== Bordetella pertussis Tohama I under magnesium sulfate modulation versus the virulent phase (1 to 203 of 406) ==

In Bordetella pertussis the BvgAS two-component system turns on virulence-activated genes such as toxins, adhesins and secretion systems, and represses a separate set of virulence-repressed genes. Adding 50 mM magnesium sulfate to the growth medium inactivates the sensor kinase BvgS, shifting the bacteria into the avirulent (Bvg-) phase. Wild-type Tohama I grown with and without magnesium sulfate was compared using whole-cell proteins.

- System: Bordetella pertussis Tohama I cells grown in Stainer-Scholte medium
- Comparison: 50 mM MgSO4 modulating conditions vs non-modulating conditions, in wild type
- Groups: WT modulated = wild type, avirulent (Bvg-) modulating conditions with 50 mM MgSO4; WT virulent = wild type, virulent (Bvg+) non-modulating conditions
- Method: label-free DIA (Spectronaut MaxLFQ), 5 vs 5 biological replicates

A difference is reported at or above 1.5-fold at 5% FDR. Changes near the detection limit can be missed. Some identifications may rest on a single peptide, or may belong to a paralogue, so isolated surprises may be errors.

Of 2347 proteins tested, 255 were higher and 151 lower in “WT modulated” than in “WT virulent”.

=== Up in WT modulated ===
{"Gene": "kpsM", "Name": "Transport permease protein", "Fold": "150x", "Consistent replicates": "5/5"}
{"Gene": "BP2782", "Name": "Lipoprotein", "Fold": "140x", "Consistent replicates": "5/5"}
{"Gene": "paaD", "Name": "Phenylacetic acid degradation protein", "Fold": "110x", "Consistent replicates": "5/5"}
{"Gene": "wza", "Name": "Capsular polysaccharide export protein", "Fold": "75x", "Consistent replicates": "5/5"}
{"Gene": "BP0584", "Name": "Probable Ring hydroxylating alpha subunit", "Fold": "50x", "Consistent replicates": "5/5"}
{"Gene": "BP1703", "Name": "Membrane protein", "Fold": "46x", "Consistent replicates": "5/5"}
{"Gene": "tviD", "Name": "N-terminal region of capsular polysaccharide biosynthesis protein (Partial)", "Fold": "42x", "Consistent replicates": "5/5"}
{"Gene": "kpsT", "Name": "Polysialic acid transport ATP-binding protein", "Fold": "36x", "Consistent replicates": "5/5"}
{"Gene": "BP1619", "Name": "Glycosyltransferase", "Fold": "34x", "Consistent replicates": "5/5"}
{"Gene": "BP1738", "Name": "UPF0337 protein BP1738", "Fold": "32x", "Consistent replicates": "5/5"}
{"Gene": "wbpT", "Name": "Capsular polysaccharide biosynthesis protein", "Fold": "28x", "Consistent replicates": "5/5"}
{"Gene": "BP3706", "Name": "Enoyl-CoA hydratase/isomerase family protein", "Fold": "26x", "Consistent replicates": "5/5"}
{"Gene": "BP3239", "Name": "LysR-family transcriptional regulator", "Fold": "21x", "Consistent replicates": "5/5"}
{"Gene": "BP3518", "Name": "Phospholipase D family protein", "Fold": "17x", "Consistent replicates": "5/5"}
{"Gene": "BP1302", "Name": "Exported protein", "Fold": "17x", "Consistent replicates": "5/5"}
{"Gene": "vipC", "Name": "Capsular polysaccharide biosynthesis protein", "Fold": "17x", "Consistent replicates": "5/5"}
{"Gene": "BP3517", "Name": "Membrane protein", "Fold": "16x", "Consistent replicates": "5/5"}
{"Gene": "BP0546", "Name": "Bacterioferritin", "Fold": "15x", "Consistent replicates": "5/5"}
{"Gene": "BP2569", "Name": "Lipoprotein", "Fold": "15x", "Consistent replicates": "5/5"}
{"Gene": "BP0622", "Name": "Leu/ile/val-binding protein", "Fold": "12x", "Consistent replicates": "5/5"}
{"Gene": "wcbA", "Name": "Capsular polysaccharide export protein", "Fold": "12x", "Consistent replicates": "5/5"}
{"Gene": "BP2496", "Name": "Uncharacterized protein", "Fold": "11x", "Consistent replicates": "5/5"}
{"Gene": "BP3709", "Name": "Racemase", "Fold": "11x", "Consistent replicates": "5/5"}
{"Gene": "kpsE", "Name": "Capsule polysaccharide export inner-membrane protein", "Fold": "9.9x", "Consistent replicates": "5/5"}
{"Gene": "BP2148", "Name": "DUF3008 family protein", "Fold": "9.6x", "Consistent replicates": "5/5"}
{"Gene": "BP1193", "Name": "Cytoplasmic protein", "Fold": "9.6x", "Consistent replicates": "5/5"}
{"Gene": "BP3708", "Name": "Zinc-binding dehydrogenase", "Fold": "8x", "Consistent replicates": "5/5"}
{"Gene": "BP0908", "Name": "Thioesterase domain-containing protein", "Fold": "8x", "Consistent replicates": "5/5"}
{"Gene": "BP2780", "Name": "Malate dehydrogenase", "Fold": "7.9x", "Consistent replicates": "5/5"}
{"Gene": "BP0662", "Name": "Probable enoyl-CoA hydratase", "Fold": "7.8x", "Consistent replicates": "5/5"}
{"Gene": "BP0466", "Name": "Alcohol dehydrogenase", "Fold": "7.6x", "Consistent replicates": "5/5"}
{"Gene": "BP0625", "Name": "Probable acyl-CoA dehydrogenase", "Fold": "7.3x", "Consistent replicates": "5/5"}
{"Gene": "BP3501", "Name": "Exported protein", "Fold": "7.3x", "Consistent replicates": "5/5"}
{"Gene": "BP0901", "Name": "Oxidoreductase", "Fold": "7.1x", "Consistent replicates": "5/5"}
{"Gene": "BP0627", "Name": "Probable enoyl-CoA hydratase/isomerase", "Fold": "6.9x", "Consistent replicates": "5/5"}
{"Gene": "BP1609", "Name": "Probable aldehyde reductase", "Fold": "6.9x", "Consistent replicates": "5/5"}
{"Gene": "BP1705", "Name": "Exported protein", "Fold": "6.8x", "Consistent replicates": "5/5"}
{"Gene": "wbpO", "Name": "Capsular polysaccharide biosynthesis protein", "Fold": "6.5x", "Consistent replicates": "5/5"}
{"Gene": "glmS", "Name": "Glutamine--fructose-6-phosphate aminotransferase [isomerizing]", "Fold": "6.5x", "Consistent replicates": "5/5"}
{"Gene": "BP0685", "Name": "Probable dehydrogenase/oxidase", "Fold": "6.3x", "Consistent replicates": "5/5"}
{"Gene": "BP0628", "Name": "Pyruvate dehydrogenase E1 beta subunit", "Fold": "5.9x", "Consistent replicates": "5/5"}
{"Gene": "BP0900", "Name": "Probable oxidoreductase", "Fold": "5.5x", "Consistent replicates": "5/5"}
{"Gene": "pdhA", "Name": "Pyruvate dehydrogenase E1 component, alpha subunit", "Fold": "5.4x", "Consistent replicates": "5/5"}
{"Gene": "wbpP", "Name": "Capsular polysaccharide biosynthesis protein", "Fold": "5.2x", "Consistent replicates": "5/5"}
{"Gene": "BP3347", "Name": "Uncharacterized protein", "Fold": "5.2x", "Consistent replicates": "5/5"}
{"Gene": "BP0624", "Name": "Substrate-CoA ligase", "Fold": "5.2x", "Consistent replicates": "5/5"}
{"Gene": "BP0333", "Name": "Metallo-beta-lactamase family protein", "Fold": "5.2x", "Consistent replicates": "5/5"}
{"Gene": "BP3723", "Name": "Uncharacterized protein", "Fold": "5x", "Consistent replicates": "5/5"}
{"Gene": "BP1736", "Name": "Osmotically-inducible protein Y", "Fold": "4.9x", "Consistent replicates": "5/5"}
{"Gene": "BP2872", "Name": "AsnC-family transcriptional regulator", "Fold": "4.7x", "Consistent replicates": "5/5"}
{"Gene": "BP0189", "Name": "Uncharacterized protein", "Fold": "4.6x", "Consistent replicates": "5/5"}
{"Gene": "BP3707", "Name": "Exported protein", "Fold": "4.6x", "Consistent replicates": "5/5"}
{"Gene": "BP3500", "Name": "Dehydrogenase", "Fold": "4.5x", "Consistent replicates": "5/5"}
{"Gene": "BP0468", "Name": "AsnC-family transcriptional regulator", "Fold": "4.5x", "Consistent replicates": "5/5"}
{"Gene": "BP3702", "Name": "GntR-family transcriptional regulator", "Fold": "4.2x", "Consistent replicates": "5/5"}
{"Gene": "BP3704", "Name": "Transport system periplasmic protein", "Fold": "4.1x", "Consistent replicates": "5/5"}
{"Gene": "BP3732", "Name": "Exported protein", "Fold": "4.1x", "Consistent replicates": "5/5"}
{"Gene": "BP0219", "Name": "Probable short-chain dehydrogenase", "Fold": "4.1x", "Consistent replicates": "5/5"}
{"Gene": "BP0727", "Name": "Probable transcriptional regulator", "Fold": "4.1x", "Consistent replicates": "5/5"}
{"Gene": "BP2092", "Name": "Dioxygenase component", "Fold": "4x", "Consistent replicates": "5/5"}
{"Gene": "BP2494", "Name": "VWA domain-containing protein", "Fold": "4x", "Consistent replicates": "5/5"}
{"Gene": "BP0660", "Name": "LysR-family transcriptional regulator", "Fold": "4x", "Consistent replicates": "5/5"}
{"Gene": "BP1565", "Name": "Dodecin domain-containing protein", "Fold": "3.9x", "Consistent replicates": "5/5"}
{"Gene": "BP3499", "Name": "Uncharacterized protein", "Fold": "3.9x", "Consistent replicates": "5/5"}
{"Gene": "BP2886", "Name": "Lipoprotein", "Fold": "3.8x", "Consistent replicates": "5/5"}
{"Gene": "BP1581", "Name": "Oxidoreductase", "Fold": "3.8x", "Consistent replicates": "5/5"}
{"Gene": "BP1620", "Name": "Glycosyl transferase", "Fold": "3.7x", "Consistent replicates": "5/5"}
{"Gene": "BP3007", "Name": "glutathione-specific gamma-glutamylcyclotransferase", "Fold": "3.6x", "Consistent replicates": "5/5"}
{"Gene": "BP0361", "Name": "Heme-binding protein", "Fold": "3.6x", "Consistent replicates": "5/5"}
{"Gene": "BP2757", "Name": "Cold shock-like protein CspA", "Fold": "3.6x", "Consistent replicates": "5/5"}
{"Gene": "BP0619", "Name": "Branched-chain amino acid ABC transporter, ATP-binding protein", "Fold": "3.6x", "Consistent replicates": "5/5"}
{"Gene": "BP1241", "Name": "Nitroreductase domain-containing protein", "Fold": "3.6x", "Consistent replicates": "5/5"}
{"Gene": "BP2387", "Name": "DUF1330 domain-containing protein", "Fold": "3.6x", "Consistent replicates": "5/5"}
{"Gene": "BP1539", "Name": "Probable LysR-familyt ranscriptional regulator", "Fold": "3.6x", "Consistent replicates": "5/5"}
{"Gene": "BP1311", "Name": "Membrane protein", "Fold": "3.5x", "Consistent replicates": "5/5"}
{"Gene": "BP3497", "Name": "Uncharacterized protein", "Fold": "3.5x", "Consistent replicates": "5/5"}
{"Gene": "BP2056", "Name": "Binding-protein-dependent transport protein", "Fold": "3.4x", "Consistent replicates": "5/5"}
{"Gene": "BP0639", "Name": "MaoC-like domain-containing protein", "Fold": "3.4x", "Consistent replicates": "5/5"}
{"Gene": "BP1242", "Name": "Probable LysR-family transcriptional regulator", "Fold": "3.3x", "Consistent replicates": "5/5"}
{"Gene": "BP0359", "Name": "Iron-containing redox enzyme family protein", "Fold": "3.3x", "Consistent replicates": "5/5"}
{"Gene": "BP1851", "Name": "Probable transcriptional regulator", "Fold": "3.3x", "Consistent replicates": "5/5"}
{"Gene": "BP2022", "Name": "Exonuclease", "Fold": "3.3x", "Consistent replicates": "5/5"}
{"Gene": "BP1305", "Name": "Formyl-CoA transferase", "Fold": "3.3x", "Consistent replicates": "5/5"}
{"Gene": "BP2057", "Name": "Quaternary amine transport ATP-binding protein", "Fold": "3.3x", "Consistent replicates": "5/5"}
{"Gene": "BP2604", "Name": "LysR-family transcriptional regulatory protein", "Fold": "3.2x", "Consistent replicates": "5/5"}
{"Gene": "xerD", "Name": "Tyrosine recombinase XerD", "Fold": "3.2x", "Consistent replicates": "5/5"}
{"Gene": "BP0641", "Name": "Exported protein", "Fold": "3.2x", "Consistent replicates": "5/5"}
{"Gene": "BP2139", "Name": "Lipoprotein", "Fold": "3.2x", "Consistent replicates": "5/5"}
{"Gene": "BP3671", "Name": "Glycosyl transferases", "Fold": "3.1x", "Consistent replicates": "5/5"}
{"Gene": "BP3689", "Name": "Membrane protein", "Fold": "3.1x", "Consistent replicates": "5/5"}
{"Gene": "BP0004", "Name": "Acetyltransferase, GnaT family", "Fold": "3.1x", "Consistent replicates": "5/5"}
{"Gene": "BP3844", "Name": "Enoyl-CoA hydratase/isomerase", "Fold": "3x", "Consistent replicates": "4/5"}
{"Gene": "BP2034", "Name": "LysR-family transcriptional regulator", "Fold": "3x", "Consistent replicates": "5/5"}
{"Gene": "BP0928", "Name": "LysR-type transcriptional regulator", "Fold": "2.9x", "Consistent replicates": "5/5"}
{"Gene": "BP3700", "Name": "Exported protein", "Fold": "2.9x", "Consistent replicates": "5/5"}
{"Gene": "BP2678", "Name": "Oxidoreductase", "Fold": "2.9x", "Consistent replicates": "5/5"}
{"Gene": "BP1916", "Name": "NIPSNAP domain-containing protein", "Fold": "2.8x", "Consistent replicates": "4/5"}
{"Gene": "BP0186", "Name": "VOC domain-containing protein", "Fold": "2.8x", "Consistent replicates": "5/5"}
{"Gene": "paaC", "Name": "Phenylacetic acid degradation protein", "Fold": "2.8x", "Consistent replicates": "5/5"}
{"Gene": "BP3148", "Name": "Membrane protein", "Fold": "2.7x", "Consistent replicates": "5/5"}
{"Gene": "BP3668", "Name": "Transcriptional regulator", "Fold": "2.7x", "Consistent replicates": "5/5"}
{"Gene": "BP1567", "Name": "JmjC domain-containing protein", "Fold": "2.6x", "Consistent replicates": "4/5"}

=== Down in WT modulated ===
{"Gene": "bsp22", "Name": "Secreted protein", "Fold": "83x", "Consistent replicates": "5/5"}
{"Gene": "cyaD", "Name": "Protein CyaD", "Fold": "63x", "Consistent replicates": "5/5"}
{"Gene": "BP2926", "Name": "Putative DNA-binding domain-containing protein", "Fold": "56x", "Consistent replicates": "4/4"}
{"Gene": "cyaC", "Name": "Protein-lysine palmitoyltransferase CyaC", "Fold": "20x", "Consistent replicates": "5/5"}
{"Gene": "bopD", "Name": "Outer protein D", "Fold": "18x", "Consistent replicates": "5/5"}
{"Gene": "BP1252", "Name": "Exported protein", "Fold": "12x", "Consistent replicates": "5/5"}
{"Gene": "ptlC", "Name": "Type IV secretion system protein PtlC", "Fold": "12x", "Consistent replicates": "5/5"}
{"Gene": "BP2924", "Name": "Exported protein", "Fold": "12x", "Consistent replicates": "5/5"}
{"Gene": "ptlG", "Name": "Type IV secretion system protein PtlG", "Fold": "11x", "Consistent replicates": "5/5"}
{"Gene": "BP0398", "Name": "Membrane protein", "Fold": "11x", "Consistent replicates": "5/5"}
{"Gene": "BP1251", "Name": "Toxin", "Fold": "11x", "Consistent replicates": "5/5"}
{"Gene": "ptlE", "Name": "Type IV secretion system protein PtlE", "Fold": "11x", "Consistent replicates": "5/5"}
{"Gene": "BP2936", "Name": "Exported protein", "Fold": "11x", "Consistent replicates": "5/5"}
{"Gene": "bscN", "Name": "Type 3 secretion system ATPase", "Fold": "10x", "Consistent replicates": "5/5"}
{"Gene": "bvgR", "Name": "Regulatory protein BvgR", "Fold": "10x", "Consistent replicates": "5/5"}
{"Gene": "BP0500", "Name": "DUF3120 domain-containing protein", "Fold": "9.8x", "Consistent replicates": "5/5"}
{"Gene": "brpL", "Name": "RNA polymerase sigma factor", "Fold": "9.4x", "Consistent replicates": "5/5"}
{"Gene": "ptlH", "Name": "Type IV secretion system protein PtlH", "Fold": "9.3x", "Consistent replicates": "5/5"}
{"Gene": "ptlF", "Name": "Type IV secretion system protein PtlF", "Fold": "9.2x", "Consistent replicates": "5/5"}
{"Gene": "ptxB", "Name": "Pertussis toxin subunit 2", "Fold": "9x", "Consistent replicates": "5/5"}
{"Gene": "bscP", "Name": "Uncharacterized protein", "Fold": "8.9x", "Consistent replicates": "5/5"}
{"Gene": "BP2233", "Name": "Uncharacterized protein", "Fold": "7.7x", "Consistent replicates": "5/5"}
{"Gene": "BP2258", "Name": "Type III secretion chaperone SycN", "Fold": "7.7x", "Consistent replicates": "5/5"}
{"Gene": "fim2", "Name": "Serotype 2 fimbrial subunit", "Fold": "7.1x", "Consistent replicates": "5/5"}
{"Gene": "fimB", "Name": "Chaperone protein FimB/FhaD", "Fold": "7x", "Consistent replicates": "5/5"}
{"Gene": "Q3YDY3", "Name": "Pertactin", "Fold": "6.8x", "Consistent replicates": "5/5"}
{"Gene": "bscE", "Name": "Uncharacterized protein", "Fold": "6.7x", "Consistent replicates": "5/5"}
{"Gene": "ptxA", "Name": "Pertussis toxin subunit 1", "Fold": "6.7x", "Consistent replicates": "5/5"}
{"Gene": "cya", "Name": "Bifunctional hemolysin/adenylate cyclase", "Fold": "6.6x", "Consistent replicates": "5/5"}
{"Gene": "ptxC", "Name": "Pertussis toxin subunit 3", "Fold": "6.2x", "Consistent replicates": "5/5"}
{"Gene": "alr", "Name": "Alanine racemase, catabolic", "Fold": "6x", "Consistent replicates": "5/5"}
{"Gene": "ptxD", "Name": "Pertussis toxin subunit 4", "Fold": "5.8x", "Consistent replicates": "5/5"}
{"Gene": "BP0529", "Name": "Autotransporter", "Fold": "5.6x", "Consistent replicates": "5/5"}
{"Gene": "BP1723", "Name": "Exported protein", "Fold": "5.2x", "Consistent replicates": "5/5"}
{"Gene": "BP0397", "Name": "ChbG/HpnK family deacetylase", "Fold": "5x", "Consistent replicates": "5/5"}
{"Gene": "sphB1", "Name": "Autotransporter subtilisin-like protease", "Fold": "4.9x", "Consistent replicates": "5/5"}
{"Gene": "BP2141", "Name": "Exported protein", "Fold": "4.9x", "Consistent replicates": "5/5"}
{"Gene": "BP2147", "Name": "Exported protein", "Fold": "4.9x", "Consistent replicates": "5/5"}
{"Gene": "prn", "Name": "Pertactin autotransporter", "Fold": "4.7x", "Consistent replicates": "5/5"}
{"Gene": "brkA", "Name": "BrkA autotransporter", "Fold": "4.6x", "Consistent replicates": "5/5"}
{"Gene": "BP2226", "Name": "Anti-sigma factor antagonist", "Fold": "4.5x", "Consistent replicates": "5/5"}
{"Gene": "BP3180", "Name": "Membrane protein", "Fold": "4.4x", "Consistent replicates": "5/5"}
{"Gene": "ptlA", "Name": "Type IV secretion system protein PtlA", "Fold": "4.4x", "Consistent replicates": "5/5"}
{"Gene": "BP2231", "Name": "Exported protein", "Fold": "4.2x", "Consistent replicates": "5/5"}
{"Gene": "bopB", "Name": "Outer protein B", "Fold": "4.1x", "Consistent replicates": "5/5"}
{"Gene": "BP2927", "Name": "Integral membrane protein", "Fold": "4.1x", "Consistent replicates": "5/5"}
{"Gene": "bcrH2", "Name": "Regulatory protein", "Fold": "4x", "Consistent replicates": "5/5"}
{"Gene": "bscW", "Name": "Type III secretion system chaperone", "Fold": "3.9x", "Consistent replicates": "5/5"}
{"Gene": "bscJ", "Name": "Lipoprotein", "Fold": "3.9x", "Consistent replicates": "5/5"}
{"Gene": "bscC", "Name": "Type 3 secretion system secretin", "Fold": "3.9x", "Consistent replicates": "5/5"}
{"Gene": "BP3799", "Name": "DUF1232 domain-containing protein", "Fold": "3.8x", "Consistent replicates": "5/5"}
{"Gene": "psiF", "Name": "Phosphate starvation-inducible protein", "Fold": "3.8x", "Consistent replicates": "5/5"}
{"Gene": "dnt", "Name": "Dermonecrotic toxin", "Fold": "3.8x", "Consistent replicates": "5/5"}
{"Gene": "BP0261", "Name": "Exported protein", "Fold": "3.6x", "Consistent replicates": "5/5"}
{"Gene": "cyaB", "Name": "Cyclolysin secretion/processing ATP-binding protein CyaB", "Fold": "3.6x", "Consistent replicates": "5/5"}
{"Gene": "bvgA", "Name": "Virulence factors putative positive transcription regulator BvgA", "Fold": "3.6x", "Consistent replicates": "5/5"}
{"Gene": "BP3434", "Name": "Exported protein", "Fold": "3.6x", "Consistent replicates": "5/5"}
{"Gene": "BP2183", "Name": "Uncharacterized protein", "Fold": "3.4x", "Consistent replicates": "5/5"}
{"Gene": "ompQ", "Name": "Outer membrane porin protein OmpQ", "Fold": "3.3x", "Consistent replicates": "5/5"}
{"Gene": "fhaB", "Name": "Filamentous hemagglutinin", "Fold": "3.2x", "Consistent replicates": "5/5"}
{"Gene": "bopN", "Name": "Outer protein N", "Fold": "3x", "Consistent replicates": "5/5"}
{"Gene": "dsbA", "Name": "Thiol:disulfide interchange protein DsbA", "Fold": "3x", "Consistent replicates": "5/5"}
{"Gene": "BP1444", "Name": "UPF0125 protein BP1444", "Fold": "2.9x", "Consistent replicates": "5/5"}
{"Gene": "BP0744", "Name": "Transcriptional regulator", "Fold": "2.9x", "Consistent replicates": "5/5"}
{"Gene": "BP3488", "Name": "Phosphatidylglycerophosphatase A", "Fold": "2.8x", "Consistent replicates": "5/5"}
{"Gene": "BP1175", "Name": "Exported protein", "Fold": "2.8x", "Consistent replicates": "5/5"}
{"Gene": "BP3302", "Name": "Uncharacterized protein", "Fold": "2.7x", "Consistent replicates": "5/5"}
{"Gene": "BP0395", "Name": "Exported protein", "Fold": "2.7x", "Consistent replicates": "5/5"}
{"Gene": "smoM", "Name": "Periplasmic solute-binding protein", "Fold": "2.6x", "Consistent replicates": "5/5"}
{"Gene": "BP0178", "Name": "Lipoprotein", "Fold": "2.6x", "Consistent replicates": "5/5"}
{"Gene": "BP0535", "Name": "Probable carboxymuconolactone decarboxylase", "Fold": "2.6x", "Consistent replicates": "5/5"}
{"Gene": "BP1195", "Name": "Ferredoxin", "Fold": "2.5x", "Consistent replicates": "5/5"}
{"Gene": "BP0438", "Name": "CoA transferase", "Fold": "2.5x", "Consistent replicates": "5/5"}
{"Gene": "BP3009", "Name": "D-amino acid dehydrogenase small subunit", "Fold": "2.4x", "Consistent replicates": "5/5"}
{"Gene": "BP3561", "Name": "Probable parvulin-type peptidyl-prolyl cis-trans isomerase", "Fold": "2.4x", "Consistent replicates": "5/5"}
{"Gene": "BP3606", "Name": "Potassium channel protein", "Fold": "2.4x", "Consistent replicates": "5/5"}
{"Gene": "BP3567", "Name": "Biotin transporter", "Fold": "2.3x", "Consistent replicates": "5/5"}
{"Gene": "BP1363", "Name": "Amino-acid ABC transporter, permease protein", "Fold": "2.3x", "Consistent replicates": "5/5"}
{"Gene": "BP0385", "Name": "Exported protein", "Fold": "2.3x", "Consistent replicates": "5/5"}
{"Gene": "dsbC", "Name": "Probable thiol:disulfide interchange protein DsbC", "Fold": "2.3x", "Consistent replicates": "5/5"}
{"Gene": "fhaE", "Name": "Protein FhaE", "Fold": "2.3x", "Consistent replicates": "5/5"}
{"Gene": "BP3699", "Name": "GntR family transcriptional regulator", "Fold": "2.2x", "Consistent replicates": "5/5"}
{"Gene": "BP3575", "Name": "Exported protein", "Fold": "2.2x", "Consistent replicates": "5/5"}
{"Gene": "lldD", "Name": "L-lactate dehydrogenase", "Fold": "2.2x", "Consistent replicates": "5/5"}
{"Gene": "kup", "Name": "Probable potassium transport system protein Kup", "Fold": "2.2x", "Consistent replicates": "5/5"}
{"Gene": "BP1183", "Name": "Amino acids ABC transporter, permease protein", "Fold": "2.2x", "Consistent replicates": "5/5"}
{"Gene": "BP2497", "Name": "Zinc protease", "Fold": "2.1x", "Consistent replicates": "5/5"}
{"Gene": "cyaE", "Name": "Protein CyaE", "Fold": "2.1x", "Consistent replicates": "5/5"}
{"Gene": "BP3579", "Name": "Ferredoxin", "Fold": "2.1x", "Consistent replicates": "5/5"}
{"Gene": "BP2395", "Name": "Glutathione transport system permease protein GsiC", "Fold": "2.1x", "Consistent replicates": "5/5"}
{"Gene": "BP0455", "Name": "Membrane protein", "Fold": "2.1x", "Consistent replicates": "5/5"}
{"Gene": "BP2549", "Name": "Sugar transport protein", "Fold": "2.1x", "Consistent replicates": "5/5"}
{"Gene": "BP3761", "Name": "Exported protein", "Fold": "2.1x", "Consistent replicates": "5/5"}
{"Gene": "mreD", "Name": "Rod shape-determining protein", "Fold": "2.1x", "Consistent replicates": "5/5"}
{"Gene": "BP2143", "Name": "Sulfate transporter", "Fold": "2x", "Consistent replicates": "5/5"}
{"Gene": "bvgS", "Name": "Virulence sensor protein BvgS", "Fold": "2x", "Consistent replicates": "5/5"}
{"Gene": "BP3437", "Name": "MoaB/Mog domain-containing protein", "Fold": "2x", "Consistent replicates": "5/5"}
{"Gene": "BP2521", "Name": "Dehydrogenase", "Fold": "2x", "Consistent replicates": "5/5"}
{"Gene": "BP3397", "Name": "Inner membrane protein", "Fold": "2x", "Consistent replicates": "5/5"}
{"Gene": "BP1178", "Name": "Membrane protein", "Fold": "1.9x", "Consistent replicates": "5/5"}
{"Gene": "BP2742", "Name": "Membrane transport protein", "Fold": "1.9x", "Consistent replicates": "5/5"}

Proteins that fall under modulation include pertussis toxin subunits and the Ptl type IV secretion system that exports it, the adenylate cyclase toxin with its acyltransferase CyaC, type III secretion components (bsc genes, BopD, Bsp22), pertactin, serotype 2 fimbriae and the regulator BvgR. Among the rises, proteins for capsular polysaccharide synthesis and export (KpsM, KpsT, KpsE, Wza, VipC, WcbA) stand out.